clpC (Negative regulator of genetic competence ClpC/MecB) in Bacillus subtilis [P37571]

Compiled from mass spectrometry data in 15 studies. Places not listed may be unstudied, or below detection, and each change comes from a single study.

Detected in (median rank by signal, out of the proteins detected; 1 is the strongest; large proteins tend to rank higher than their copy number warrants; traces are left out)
- spores | #33 of 1500 (2 studies, 10 to 56)
- pellicle biofilm | #49 of 2500 (1 study)
- spores and germinating cells | #63 of 1500 (1 study)
- cultured cells | #140 of 1600 (9 studies, middle half 60 to 170)

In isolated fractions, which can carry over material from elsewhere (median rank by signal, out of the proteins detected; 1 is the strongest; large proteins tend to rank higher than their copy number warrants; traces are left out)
- cultured cells, soluble fraction | #180 of 1700 (1 study)
- cultured cells, cytosol | #160 of 800 (1 study)

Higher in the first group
- cytosolic proteins of Bacillus subtilis 168 trp+ grown in Belitsky minimal medium; 1 mM diamide for 1 h vs untreated control: 2.6× (n=3)
- Bacillus subtilis PY79 wild-type cells; 3% ethanol (60 min) vs untreated: 5.9× (n=3)
- Bacillus subtilis PY79 cells with clean deletion of rsbRA-rsbS and all other stressosome components; 3% ethanol (60 min) vs untreated, in stressosome deletion strain: 6.5× (n=3)
- Bacillus subtilis PY79 cells with stop codons in rsbRA and rsbS and deletion of other stressosome components; 3% ethanol (60 min) vs untreated, in rsbRA/rsbS stop-codon strain: 6.3× (n=3)
- Bacillus subtilis cultures grown in LB medium at 37 °C; 15 min at 54 °C vs before heat shock, wild type: 6.3× (n=3)
- Bacillus subtilis cultures grown in LB medium at 37 °C; 30 min at 54 °C vs before heat shock, wild type: 5.9× (n=3)
- Bacillus subtilis cultures grown in LB medium at 37 °C; 60 min at 54 °C vs before heat shock, wild type: 4.5× (n=3)
- Bacillus subtilis cultures grown in LB medium at 37 °C; 15 min at 54 °C vs before heat shock, ymcA deletion: 8.7× (n=3); this study has 2 more such comparisons
- Bacillus subtilis 168 cells grown in LB; transition phase vs late exponential phase, wild type: 2× (n=4)
- Bacillus subtilis 168 cells grown in LB; transition phase vs late exponential phase, (p)ppGpp0 mutant: 2.2× (n=4)
- Bacillus subtilis 168 cells grown in LB; transition phase vs late exponential phase, (p)ppGpp0 ymcA double mutant: 2.5× (n=4)
- Bacillus subtilis 168 cells grown in LB; ymcA deletion vs wild type, late exponential phase: 1.6× (n=4)